Title: Lipids and other late-eluting compounds in rat plasma before oxycodone exposure

Plasma came from heterogeneous stock rats, which are bred to carry broad genetic diversity. It was collected under anesthesia during catheter surgery, before the animals began intravenous oxycodone self-administration. This panel covers the hydrophobic, late-eluting compounds detected by reverse-phase chromatography with positive electrospray, chiefly complex lipids.

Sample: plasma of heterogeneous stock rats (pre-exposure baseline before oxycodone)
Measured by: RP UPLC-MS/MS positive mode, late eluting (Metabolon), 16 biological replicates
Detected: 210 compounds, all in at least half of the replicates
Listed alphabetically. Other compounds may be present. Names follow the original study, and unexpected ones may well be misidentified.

7-Hydroxycholesterol
alpha-Tocopherol
Arachidonoylcholine
beta-Sitosterol
Bilirubin
Bilirubin (tentative)
Biliverdin
Campesterol
CAR 10:0;OH
CAR 10:1
CAR 11:1
CAR 12:0
CAR 12:1
CAR 14:0
CAR 14:1 (tentative)
CAR 15:0 (tentative)
CAR 16:0
CAR 16:0;OH
CAR 16:1 (tentative)
CAR 17:0 (tentative)
CAR 18:0
CAR 18:1
CAR 18:1;DC (tentative)
CAR 18:1;OH
CAR 18:2 (tentative)
CAR 18:3 (tentative)
CAR 20:0 (tentative)
CAR 20:1 (tentative)
CAR 20:2 (tentative)
CAR 20:3 (tentative)
CAR 20:4
CAR 22:5 (tentative)
CAR 22:6 (tentative)
CAR 24:0 (tentative)
CAR 24:1 (tentative)
CAR 8:0
Cer 18:0;O2/16:0
Cer 18:0;O3/16:0
Cer 18:1;O2/16:0
Cer 18:1;O2/18:0 (tentative)
Cer 18:2;O2/16:0 (tentative)
Cer 38:1;O2 (tentative)
Cer 42:3;O2 (tentative)
Cholest-4-en-3-one
Cholesterol
cis-3,4-Methyleneheptanoylcarnitine
DG 16:0_18:2 (tentative)
DG 16:0_20:4 (tentative)
DG 16:0_22:6 (tentative)
DG 16:1_18:2 (tentative)
DG 18:0/20:4 (tentative)
DG 18:1_18:2
DG 18:1_18:3 (tentative)
DG 18:1_20:4 (tentative)
DG 18:2_18:2 (tentative)
DG 18:2_18:3 (tentative)
DG 18:2_20:4 (tentative)
DG 18:2_22:6 (tentative)
Docosahexaenoylcholine
gamma-Tocopherol or beta-Tocopherol
Heme
HexCer 18:1;O2/16:0
HexCer 18:1;O2/18:0
HexCer 18:1;O2/24:1 (tentative)
Linoleoylcholine (tentative)
LPC 0:0/14:0 (tentative)
LPC 14:0
LPC 15:0 (tentative)
LPC 16:0
LPC 16:1 (tentative)
LPC 18:0
LPC 18:1
LPC 18:2
LPC 18:3 (tentative)
LPC 19:0
LPC 19:1 (tentative)
LPC 20:0
LPC 20:1 (tentative)
LPC 20:2 (tentative)
LPC 20:3 (tentative)
LPC 20:4 (tentative)
LPC 20:5 (tentative)
LPC 22:0
LPC 22:1 (tentative)
LPC 22:4 (tentative)
LPC 22:6 (tentative)
LPC 24:0
LPC 24:6 (tentative)
LPC O-16:0
LPC O-18:0 (tentative)
LPE 16:0
LPE 18:0
LPE 18:1
LPE 18:2 (tentative)
LPE 20:4 (tentative)
LPE P-16:0 (tentative)
LPE P-18:0 (tentative)
Palmitoylcholine
PC 14:0/16:0
PC 14:0/20:4 (tentative)
PC 15:0/18:2 (tentative)
PC 15:0/20:4 (tentative)
PC 15:0/22:6 (tentative)
PC 16:0/15:0 (tentative)
PC 16:0/16:0
PC 16:0/16:1 (tentative)
PC 16:0/18:0
PC 16:0/18:1
PC 16:0/18:2
PC 16:0/20:4
PC 16:0/20:5 (tentative)
PC 16:0/22:6
PC 16:1/18:2 (tentative)
PC 16:1/18:3 (tentative)
PC 17:0/18:1 (tentative)
PC 17:0/18:2 (tentative)
PC 17:0/20:4 (tentative)
PC 18:0/18:1
PC 18:0/18:2 (tentative)
PC 18:0/20:3 (tentative)
PC 18:0/20:4
PC 18:0/22:4 (tentative)
PC 18:0/22:5 (tentative)
PC 18:0/22:6
PC 18:0_18:0
PC 18:1/18:2 (tentative)
PC 18:1/22:6 (tentative)
PC 18:2/18:2
PC 18:2/18:3 (tentative)
PC 18:2/20:4 (tentative)
PC 20:0_20:4 (tentative)
PC 38:2 (tentative)
PC O-16:0/16:0 (tentative)
PC O-16:0/18:0 (tentative)
PC O-16:0/18:2 (tentative)
PC O-18:0/20:4 (tentative)
PC P-16:0/16:0 (tentative)
PC P-16:0/16:1 (tentative)
PC P-16:0/18:1 (tentative)
PC P-16:0/18:2 (tentative)
PC P-16:0/20:4 (tentative)
PC P-16:0/22:6 (tentative)
PC P-18:0/22:6 (tentative)
PE 16:0/18:1
PE 16:0/18:2
PE 16:0/20:4 (tentative)
PE 16:0/22:6 (tentative)
PE 18:0/18:1
PE 18:0/18:2 (tentative)
PE 18:0/20:3 (tentative)
PE 18:0/20:4
PE 18:0/22:6 (tentative)
PE 18:1/18:2 (tentative)
PE 18:1/20:4 (tentative)
PE 18:2/20:4 (tentative)
PE P-16:0/18:1 (tentative)
PE P-16:0/18:2 (tentative)
PE P-16:0/20:4 (tentative)
PE P-16:0/22:6 (tentative)
PE P-18:0/18:1
PE P-18:0/18:2 (tentative)
PE P-18:0/20:4 (tentative)
PE P-18:0/22:6 (tentative)
PE-Cer 18:1;O2/16:0
PI 16:0/18:1 (tentative)
PI 16:0/18:2
PI 16:0/20:4 (tentative)
PI 18:0/18:1 (tentative)
PI 18:0/18:2
PI 18:0/20:4
PI 18:0_20:3 (tentative)
PI 18:1/20:4 (tentative)
Protoporphyrin IX
PS 18:0/20:4
Retinol
SM 18:0;O2/16:0 (tentative)
SM 18:0;O2/22:0 (tentative)
SM 18:1;O2/14:0 or SM 16:1;O2/16:0 (tentative)
SM 18:1;O2/16:0;O (tentative)
SM 18:1;O2/18:0
SM 18:1;O2/18:1 or SM 18:2;O2/18:0
SM 18:1;O2/22:0 (tentative)
SM 18:1;O2/22:1 or SM 18:2;O2/22:0 or SM 16:1;O2/24:1 (tentative)
SM 18:1;O2/23:0 (tentative)
SM 18:1;O2/24:0
SM 18:1;O2/24:1 or SM 18:2;O2/24:0 (tentative)
SM 18:2;O2/16:0 or SM 18:1;O2/16:1 (tentative)
SM 18:2;O2/18:1 (tentative)
SM 18:2;O2/23:1 (tentative)
SM 18:2;O2/24:2 (tentative)
SM 32:2;O2 (tentative)
SM 33:1;O2 (tentative)
SM 34:1;O2
SM 35:1;O2
SM 36:0;O2 (tentative)
SM 37:1;O2 (tentative)
SM 38:1;O2 (tentative)
SM 38:2;O2 (tentative)
SM 39:1;O2 (tentative)
SM 39:2;O2 (tentative)
SM 40:3;O2 (tentative)
SM 41:2;O2 (tentative)
SM 42:3;O2 (tentative)
SM 43:1;O2 (tentative)
Sphingadienine
Sphinganine
Sphinganine 1-phosphate
Sphingosine
Sphingosine 1-phosphate
Stearoylcholine (tentative)

Phosphatidylcholines, sphingomyelins, lysophosphatidylcholines and long-chain acylcarnitines make up most of the list, alongside ceramides, diacylglycerols, plasmalogens and sterols. Many lipid species are marked as tentative because their exact chain composition cannot be fully resolved. Plant sterols such as campesterol and beta-sitosterol come from the diet.